Proteins in baseline blood serum of human patients with advanced melanoma before anti-PD-1 therapy

Blood serum was drawn from patients with metastatic melanoma just before they began antibody treatment that blocks the PD-1 immune checkpoint receptor. Responders and non-responders, judged after four months of treatment, are pooled here. The serum was digested without depleting abundant proteins and analysed by ion-mobility mass spectrometry, so the classical high-abundance plasma proteins set the depth that can be reached.

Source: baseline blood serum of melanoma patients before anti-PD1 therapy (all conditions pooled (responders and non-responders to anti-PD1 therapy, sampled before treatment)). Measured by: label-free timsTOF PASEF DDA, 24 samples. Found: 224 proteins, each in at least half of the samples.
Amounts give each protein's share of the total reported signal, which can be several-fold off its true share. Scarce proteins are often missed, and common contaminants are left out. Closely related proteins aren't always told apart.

Albumin (ALB): 210000 ppm; Immunoglobulin gamma-1 heavy chain (IGHG1): 56000 ppm; Immunoglobulin kappa light chain (P0DOX7): 46000 ppm; Haptoglobin (HP): 45000 ppm; Serotransferrin (TF): 39000 ppm; Immunoglobulin heavy constant gamma 2 (IGHG2): 38000 ppm; Immunoglobulin kappa constant (IGKC): 38000 ppm; Alpha-1-antitrypsin (SERPINA1): 33000 ppm; Apolipoprotein A-I (APOA1): 28000 ppm; Apolipoprotein A-II (APOA2): 27000 ppm; Immunoglobulin lambda-1 light chain (IGLL5/IGLC1): 27000 ppm; Immunoglobulin heavy constant alpha 1 (IGHA1): 25000 ppm; Hemopexin (HPX): 22000 ppm; Alpha-2-macroglobulin (A2M): 17000 ppm; Complement C3 (C3): 16000 ppm.
Immunoglobulin lambda constant 2 (IGLC2/IGLC3/IGLC6/…): 16000 ppm, detected in 23 of 24; Alpha-2-HS-glycoprotein (AHSG): 15000 ppm; Immunoglobulin heavy constant gamma 4 (IGHG4): 12000 ppm, detected in 23 of 24; Alpha-1-antichymotrypsin (SERPINA3): 10000 ppm; Immunoglobulin heavy constant gamma 3 (IGHG3): 10000 ppm; Transthyretin (TTR): 9200 ppm; Immunoglobulin heavy constant mu (IGHM): 8800 ppm; Clusterin (CLU): 7900 ppm; Complement C4-B (C4B): 7900 ppm; Retinol-binding protein 4 (RBP4): 7400 ppm; Immunoglobulin kappa variable 2D-40 (IGKV2D-40/IGKV2-40): 6700 ppm, detected in 23 of 24; Alpha-1-acid glycoprotein 1 (ORM1): 6700 ppm; Beta-2-glycoprotein 1 (APOH): 6600 ppm; Alpha-1B-glycoprotein (A1BG): 6500 ppm; Vitamin D-binding protein (GC): 6300 ppm.
Vitronectin (VTN): 6100 ppm; Ceruloplasmin (CP): 6000 ppm; Immunoglobulin alpha-2 heavy chain (IGHA2): 5900 ppm; Inter-alpha-trypsin inhibitor heavy chain H4 (ITIH4): 5700 ppm; Apolipoprotein C-I (APOC1): 5600 ppm, detected in 23 of 24; Apolipoprotein C-III (APOC3): 5300 ppm; Complement factor B (CFB): 5100 ppm; Complement factor H (CFH): 4300 ppm; C4b-binding protein alpha chain (C4BPA): 4100 ppm; Inter-alpha-trypsin inhibitor heavy chain H2 (ITIH2): 4000 ppm; Kininogen-1 (KNG1): 3800 ppm; Immunoglobulin kappa variable 3-20 (IGKV3-20): 3800 ppm; Plasma protease C1 inhibitor (SERPING1): 3400 ppm; Complement C4-A (C4A): 3400 ppm; Prothrombin (F2): 3100 ppm.
Plasminogen (PLG): 3100 ppm; Apolipoprotein B-100 (APOB): 3100 ppm; Apolipoprotein A-IV (APOA4): 3000 ppm, detected in 23 of 24; Inter-alpha-trypsin inhibitor heavy chain H1 (ITIH1): 2900 ppm; Protein AMBP (AMBP): 2800 ppm; Fibronectin (FN1): 2800 ppm; Immunoglobulin heavy variable 3-7 (IGHV3-7): 2500 ppm; Apolipoprotein C-II (APOC2): 2500 ppm; Histidine-rich glycoprotein (HRG): 2500 ppm; Immunoglobulin kappa variable 3-11 (IGKV3-11/IGKV3D-11): 2500 ppm, detected in 23 of 24; Hemoglobin subunit alpha (HBA1): 2400 ppm; Apolipoprotein E (APOE): 2400 ppm; Serum paraoxonase/arylesterase 1 (PON1): 2300 ppm, detected in 23 of 24; Gelsolin (GSN): 2200 ppm; Antithrombin-III (SERPINC1): 2200 ppm.
Alpha-2-antiplasmin (SERPINF2): 2200 ppm; Immunoglobulin kappa variable 1-12 (IGKV1-12/IGKV1D-12): 2100 ppm; Immunoglobulin kappa variable 1-33 (IGKV1-33/IGKV1D-33): 2100 ppm, detected in 23 of 24; Angiotensinogen (AGT): 2100 ppm, detected in 23 of 24; Plasma kallikrein (KLKB1): 2100 ppm, detected in 23 of 24; Immunoglobulin lambda variable 3-21 (IGLV3-21/IGLV3-9): 2000 ppm, detected in 23 of 24; Immunoglobulin heavy variable 3-33 (IGHV3-33): 1800 ppm, detected in 23 of 24; Zinc-alpha-2-glycoprotein (AZGP1): 1800 ppm, detected in 23 of 24; Haptoglobin-related protein (HPR): 1700 ppm; Complement C1q subcomponent subunit B (C1QB): 1700 ppm; Alpha-1-acid glycoprotein 2 (ORM2): 1600 ppm, detected in 23 of 24; Serum amyloid P-component (APCS): 1500 ppm, detected in 23 of 24; Apolipoprotein D (APOD): 1500 ppm, detected in 23 of 24; Complement component C9 (C9): 1400 ppm; Complement C1r subcomponent (C1R): 1300 ppm.
Complement C1s subcomponent (C1S): 1300 ppm, detected in 23 of 24; Probable non-functional immunoglobulin kappa variable 3-7 (IGKV3-7): 1300 ppm, detected in 23 of 24; Immunoglobulin kappa variable 4-1 (IGKV4-1): 1200 ppm, detected in 23 of 24; Immunoglobulin heavy variable 4-61 (IGHV4-61/IGHV4-59/IGHV4-30-4): 1200 ppm; Afamin (AFM): 1200 ppm, detected in 23 of 24; Immunoglobulin heavy variable 5-51 (IGHV5-51): 1100 ppm, detected in 23 of 24; Corticosteroid-binding globulin (SERPINA6): 1100 ppm, detected in 23 of 24; Complement factor I (CFI): 1100 ppm; Complement C1q subcomponent subunit A (C1QA): 1100 ppm, detected in 23 of 24; CD5 antigen-like (CD5L): 1100 ppm; Immunoglobulin J chain (JCHAIN): 1000 ppm, detected in 23 of 24; Complement C1q subcomponent subunit C (C1QC): 1000 ppm, detected in 23 of 24; Coagulation factor XII (F12): 1000 ppm, detected in 23 of 24; N-acetylmuramoyl-L-alanine amidase (PGLYRP2): 970 ppm; Heparin cofactor 2 (SERPIND1): 890 ppm.
Complement C5 (C5): 870 ppm; Complement component C8 beta chain (C8B): 850 ppm, detected in 23 of 24; Pigment epithelium-derived factor (SERPINF1): 850 ppm; Complement factor H-related protein 1 (CFHR1): 760 ppm, detected in 21 of 24; Platelet factor 4 (PF4): 750 ppm; Platelet basic protein (PPBP): 750 ppm; Complement component C8 alpha chain (C8A): 730 ppm; Immunoglobulin lambda variable 1-47 (IGLV1-47): 730 ppm, detected in 23 of 24; Lumican (LUM): 720 ppm; Serum amyloid A-4 protein (SAA4): 720 ppm, detected in 23 of 24; Immunoglobulin heavy variable 3-64 (IGHV3-64): 710 ppm, detected in 22 of 24; Immunoglobulin heavy variable 3-9 (IGHV3-9): 710 ppm, detected in 23 of 24; Complement component C7 (C7): 700 ppm, detected in 23 of 24; Immunoglobulin heavy variable 1-18 (IGHV1-18): 680 ppm, detected in 23 of 24; Immunoglobulin kappa variable 2-24 (IGKV2-24/IGKV2D-24): 640 ppm, detected in 23 of 24.
Leucine-rich alpha-2-glycoprotein (LRG1): 630 ppm, detected in 23 of 24; Immunoglobulin heavy variable 3-23 (IGHV3-23): 580 ppm; Vitamin K-dependent protein S (PROS1): 570 ppm; Complement component C6 (C6): 540 ppm, detected in 23 of 24; Immunoglobulin kappa variable 1-27 (IGKV1-27): 540 ppm; Thyroxine-binding globulin (SERPINA7): 490 ppm, detected in 23 of 24; Immunoglobulin lambda variable 1-51 (IGLV1-51): 480 ppm, detected in 23 of 24; Carboxypeptidase N subunit 2 (CPN2): 480 ppm; Immunoglobulin lambda variable 1-40 (IGLV1-40): 450 ppm, detected in 22 of 24; Apolipoprotein L1 (APOL1): 410 ppm, detected in 23 of 24; Immunoglobulin heavy variable 6-1 (IGHV6-1): 390 ppm, detected in 22 of 24; Serum amyloid A-1 protein (SAA1): 370 ppm, detected in 22 of 24; Hepatocyte growth factor activator serine protease (HGFAC): 370 ppm, detected in 23 of 24; Inter-alpha-trypsin inhibitor heavy chain H3 (ITIH3): 360 ppm; Factor VII-activating protease (HABP2): 350 ppm, detected in 23 of 24.
Fibrinogen alpha chain (FGA): 350 ppm; Apolipoprotein M (APOM): 340 ppm, detected in 23 of 24; Carboxypeptidase B2 (CPB2): 330 ppm, detected in 23 of 24; Immunoglobulin heavy variable 3-11 (IGHV3-11): 310 ppm, detected in 21 of 24; Immunoglobulin heavy variable 3-21 (IGHV3-21): 310 ppm; Glutathione peroxidase 3 (GPX3): 300 ppm, detected in 23 of 24; Tetranectin (CLEC3B): 300 ppm; Ficolin-3 (FCN3): 290 ppm, detected in 23 of 24; Phosphatidylinositol-glycan-specific phospholipase D (GPLD1): 290 ppm, detected in 23 of 24; Kallistatin (SERPINA4): 290 ppm, detected in 23 of 24; Complement C2 (C2): 290 ppm, detected in 23 of 24; Immunoglobulin heavy variable 2-26 (IGHV2-26): 290 ppm, detected in 22 of 24; Immunoglobulin heavy variable 1-24 (IGHV1-24): 280 ppm, detected in 23 of 24; Galectin-3-binding protein (LGALS3BP): 270 ppm, detected in 23 of 24; Attractin (ATRN): 260 ppm, detected in 23 of 24.
Complement component C8 gamma chain (C8G): 260 ppm, detected in 23 of 24; Immunoglobulin heavy variable 3-15 (IGHV3-15): 260 ppm, detected in 23 of 24; Immunoglobulin kappa variable 2-30 (IGKV2-30): 260 ppm, detected in 23 of 24; Immunoglobulin kappa variable 3D-15 (IGKV3D-15): 260 ppm, detected in 22 of 24; Insulin-like growth factor-binding protein complex acid labile subunit (IGFALS): 250 ppm, detected in 23 of 24; Immunoglobulin kappa variable 1-17 (IGKV1-17): 250 ppm, detected in 22 of 24; Complement factor H-related protein 2 (CFHR2): 230 ppm, detected in 22 of 24; Fibulin-1 (FBLN1): 230 ppm, detected in 23 of 24; Phosphatidylcholine-sterol acyltransferase (LCAT): 230 ppm, detected in 23 of 24; Fetuin-B (FETUB): 220 ppm, detected in 23 of 24; Immunoglobulin lambda variable 3-19 (IGLV3-19): 220 ppm, detected in 23 of 24; Transient receptor potential cation channel subfamily M member 2 (TRPM2): 220 ppm, detected in 16 of 24; Immunoglobulin heavy variable 2-5 (IGHV2-5): 220 ppm, detected in 21 of 24; Immunoglobulin heavy variable 3-64D (IGHV3-64D): 210 ppm, detected in 21 of 24; Hemoglobin subunit delta (HBD): 210 ppm, detected in 22 of 24.
Coagulation factor X (F10): 210 ppm; Coagulation factor XIII B chain (F13B): 200 ppm, detected in 23 of 24; Immunoglobulin heavy variable 3-72 (IGHV3-72): 200 ppm, detected in 23 of 24; Immunoglobulin heavy variable 1-46 (IGHV1-46): 200 ppm, detected in 23 of 24; Thrombospondin-1 (THBS1): 190 ppm; von Willebrand factor (VWF): 180 ppm, detected in 23 of 24; Apolipoprotein(a) (LPA): 180 ppm, detected in 19 of 24; Lysozyme C (LYZ): 170 ppm; Immunoglobulin heavy variable 3-49 (IGHV3-49): 170 ppm, detected in 21 of 24; Probable non-functional immunoglobulin heavy variable 3-38 (IGHV3-38): 170 ppm, detected in 23 of 24; Carboxypeptidase N catalytic chain (CPN1): 160 ppm, detected in 23 of 24; Immunoglobulin heavy variable 3-74 (IGHV3-74): 160 ppm, detected in 23 of 24; C-reactive protein (CRP): 160 ppm, detected in 15 of 24; Coagulation factor IX (F9): 150 ppm; Protein Z-dependent protease inhibitor (SERPINA10): 150 ppm, detected in 23 of 24.
Immunoglobulin heavy variable 1-2 (IGHV1-2): 140 ppm, detected in 17 of 24; Apolipoprotein F (APOF): 140 ppm, detected in 23 of 24; C4b-binding protein beta chain (C4BPB): 140 ppm, detected in 23 of 24; Immunoglobulin mu heavy chain (P0DOX6): 140 ppm, detected in 16 of 24; Immunoglobulin lambda variable 2-18 (IGLV2-18): 130 ppm, detected in 22 of 24; Complement C1r subcomponent-like protein (C1RL): 130 ppm, detected in 23 of 24; Sex hormone-binding globulin (SHBG): 130 ppm, detected in 23 of 24; Phospholipid transfer protein (PLTP): 120 ppm, detected in 23 of 24; Selenoprotein P (SELENOP): 120 ppm, detected in 20 of 24; Immunoglobulin heavy variable 3-48 (IGHV3-48): 120 ppm, detected in 21 of 24; Biotinidase (BTD): 120 ppm, detected in 22 of 24; Lipopolysaccharide-binding protein (LBP): 110 ppm, detected in 23 of 24; Immunoglobulin delta heavy chain (IGHD): 110 ppm, detected in 23 of 24; Vitamin K-dependent protein C (PROC): 110 ppm, detected in 23 of 24; Probable non-functional immunoglobulin heavy variable 3-35 (IGHV3-35): 100 ppm, detected in 13 of 24.
Immunoglobulin heavy variable 1-3 (IGHV1-3): 100 ppm, detected in 19 of 24; EGF-containing fibulin-like extracellular matrix protein 1 (EFEMP1): 100 ppm, detected in 22 of 24; Hepatocyte growth factor-like protein (MST1/MST1L): 98 ppm, detected in 23 of 24; Apolipoprotein C-IV (APOC4): 97 ppm, detected in 23 of 24; Ficolin-2 (FCN2): 95 ppm, detected in 21 of 24; Insulin-like growth factor 2 (IGF2): 88 ppm, detected in 21 of 24; Cystatin-C (CST3): 88 ppm, detected in 23 of 24; Immunoglobulin heavy variable 3-53 (IGHV3-53/IGHV3-66): 87 ppm, detected in 22 of 24; Insulin-like growth factor-binding protein 3 (IGFBP3): 85 ppm, detected in 22 of 24; Immunoglobulin lambda variable 2-11 (IGLV2-11): 83 ppm, detected in 21 of 24; Plasma serine protease inhibitor (SERPINA5): 83 ppm, detected in 22 of 24; Immunoglobulin heavy variable 2-70D (IGHV2-70D): 79 ppm, detected in 21 of 24; Beta-Ala-His dipeptidase (CNDP1): 79 ppm, detected in 21 of 24; Extracellular matrix protein 1 (ECM1): 74 ppm, detected in 23 of 24; Coagulation factor V (F5): 70 ppm, detected in 23 of 24.
Immunoglobulin heavy variable 1-69D (IGHV1-69D): 69 ppm, detected in 16 of 24; Protein S100-A9 (S100A9): 67 ppm; Immunoglobulin kappa variable 1-5 (IGKV1-5): 67 ppm, detected in 22 of 24; Transforming growth factor-beta-induced protein ig-h3 (TGFBI): 62 ppm, detected in 22 of 24; Vasorin (VASN): 62 ppm; Immunoglobulin heavy variable 3-43 (IGHV3-43): 59 ppm, detected in 17 of 24; Cholinesterase (BCHE): 59 ppm, detected in 21 of 24; SPARC (SPARC): 56 ppm, detected in 22 of 24; Mannan-binding lectin serine protease 1 (MASP1): 55 ppm, detected in 23 of 24; Immunoglobulin kappa variable 1-13 (IGKV1-13/IGKV1D-13): 54 ppm, detected in 14 of 24; Complement factor H-related protein 4 (CFHR4): 48 ppm, detected in 17 of 24; Sulfhydryl oxidase 1 (QSOX1): 46 ppm; Actin, cytoplasmic 2 (ACTG1): 41 ppm; Pregnancy zone protein (PZP): 40 ppm, detected in 19 of 24; Complement factor D (CFD): 33 ppm, detected in 16 of 24.
Immunoglobulin lambda variable 9-49 (IGLV9-49): 31 ppm, detected in 13 of 24; Immunoglobulin lambda variable 6-57 (IGLV6-57): 30 ppm, detected in 12 of 24; Monocyte differentiation antigen CD14 (CD14): 26 ppm, detected in 18 of 24; Immunoglobulin kappa variable 1-16 (IGKV1-16): 25 ppm, detected in 12 of 24; Coagulation factor XI (F11): 25 ppm, detected in 18 of 24; Proteoglycan 4 (PRG4): 21 ppm, detected in 13 of 24; Vitamin K-dependent protein Z (PROZ): 20 ppm, detected in 12 of 24; Immunoglobulin kappa variable 1-8 (IGKV1-8/IGKV1-9): 18 ppm, detected in 14 of 24; Gamma-glutamyl hydrolase (GGH): 16 ppm, detected in 17 of 24; Cartilage acidic protein 1 (CRTAC1): 16 ppm, detected in 16 of 24; Lactotransferrin (LTF): 7.1 ppm, detected in 13 of 24; Polymeric immunoglobulin receptor (PIGR): 6.3 ppm, detected in 14 of 24; Fibrinogen beta chain (FGB): 3 ppm, detected in 13 of 24; Fibrinogen gamma chain (FGG): 0.75 ppm, detected in 12 of 24.

Albumin leads, followed by immunoglobulin chains, haptoglobin, transferrin, alpha-1-antitrypsin and the apolipoproteins A-I and A-II, which is the usual order for whole serum. Complement factors, protease inhibitors and acute-phase proteins such as alpha-1-acid glycoprotein and alpha-1-antichymotrypsin fill much of the middle of the list. Values are each protein's share of the total measured intensity, not absolute concentrations.